# PP_2356 (Phytochrome family protein, putative) in Pseudomonas putida

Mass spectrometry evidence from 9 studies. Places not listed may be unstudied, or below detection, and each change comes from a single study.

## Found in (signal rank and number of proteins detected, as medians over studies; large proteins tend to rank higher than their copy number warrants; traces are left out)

* cultured cells  rank 1200 of 2000 (9 studies, middle half 1100 to 1300)

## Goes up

* Pseudomonas putida KT2440 engineered strain 2595; 24 h vs 8 h in deepwell plates: 1.9-fold (n=3)
* Pseudomonas putida KT2440 engineered strain 2595; 48 h vs 8 h in deepwell plates: 2-fold (n=3)
* Pseudomonas putida KT2440 engineered strain 2595; 24 h vs 8 h in tubes: 1.6-fold (n=3)
* Pseudomonas putida KT2440 engineered strain 2595; 48 h vs 8 h in tubes: 2-fold (n=3)

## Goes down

* Pseudomonas putida KT2440 CRISPRi strains engineered for isoprenol production; CRISPRi PP_0368+PP_0528+PP_0812 vs control strain: 3.4-fold (n=3)
* Pseudomonas putida KT2440 CRISPRi strains engineered for isoprenol production; CRISPRi PP_0751+PP_4191 vs control strain: 2.1-fold (n=3)
* Pseudomonas putida KT2440 CRISPRi strains engineered for isoprenol production; CRISPRi PP_0812+PP_0813 vs control strain: 2.1-fold (n=3)
* Pseudomonas putida KT2440 CRISPRi strains engineered for isoprenol production; CRISPRi PP_0812+PP_2136 vs control strain: 2.3-fold (n=3)